Tb927.7.3980 tc40 antigen-like, Trypanosoma brucei

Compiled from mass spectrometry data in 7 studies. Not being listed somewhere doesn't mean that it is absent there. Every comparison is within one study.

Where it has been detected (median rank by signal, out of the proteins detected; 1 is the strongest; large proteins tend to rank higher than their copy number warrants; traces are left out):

- bloodstream form [rank 560 of 3900 (1 study)]
- cultured cells [rank 590 of 3700 (4 studies, 500 to 650)]

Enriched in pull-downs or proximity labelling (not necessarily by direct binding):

- streptavidin pull-downs of biotinylated proteins from Trypanosoma brucei bloodstream-form cells | PABP1-TurboID pull-down vs untagged wild-type control | quantified only in PABP1 bait (n=3)
- streptavidin pull-downs from procyclic Trypanosoma brucei cells | ALPH1-TurboID (endogenous) vs parental cells without TurboID | quantified only in ALPH1 endogenous (n=2)
- streptavidin pull-downs from procyclic Trypanosoma brucei cells | CMGC kinase-TurboID vs parental cells without TurboID | quantified only in CMGC kinase bait (n=3)
- mNeonGreen-trap pull-downs from cryomilled procyclic Trypanosoma brucei cells | XRNA-mNeonGreen pull-down vs untagged wild-type cells | 10× (n=4)